**Arabidopsis thaliana Reticulon-like protein B8 (RTNLB8)**

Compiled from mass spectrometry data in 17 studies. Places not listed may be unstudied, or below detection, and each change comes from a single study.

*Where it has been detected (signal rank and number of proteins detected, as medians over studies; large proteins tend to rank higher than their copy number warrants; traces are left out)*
* root [rank 1700 of 5700 (6 studies, 830 to 2600)]
* rosette [rank 2200 of 4600 (2 studies, 2000 to 2500)]
* shoot [rank 2800 of 6100 (2 studies, 1700 to 4000)]
* seedling [rank 2800 of 5400 (4 studies, 2000 to 4100)]
* whole plant [rank 4700 of 8400 (2 studies, 4300 to 5100)]

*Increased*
* seedlings of Arabidopsis thaliana Col-0 | 150 mM NaCl for 2 days vs untreated, in Col-0 | 2.3× (n=3)

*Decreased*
* whole seedlings of Arabidopsis thaliana Col-0 grown 3 days in the dark | 24 h white light vs 0 h (etiolated) | 1.8× (n=3)
* whole seedlings of Arabidopsis thaliana Col-0 grown 3 days in the dark | 48 h white light vs 0 h (etiolated) | 3.2× (n=3)
* whole seedlings of Arabidopsis thaliana Col-0 grown 3 days in the dark | 72 h white light vs 0 h (etiolated) | 8.7× (n=3)
* whole seedlings of Arabidopsis thaliana Col-0 grown 3 days in the dark | 96 h white light vs 0 h (etiolated) | 7.1× (n=3)
* Arabidopsis thaliana plants | nitrogen starvation vs control with nitrogen, in atg5 knockout | 2.6× (n=4)
* Arabidopsis thaliana plants | nitrogen starvation vs control with nitrogen, in atg7 knockout | 2.1× (n=4)

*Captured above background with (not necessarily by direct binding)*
* streptavidin pull-downs from roots of Arabidopsis thaliana seedlings fed biotin | CASP1-TurboID vs plasma membrane TurboID (SYP122) | 9.4× (n=3)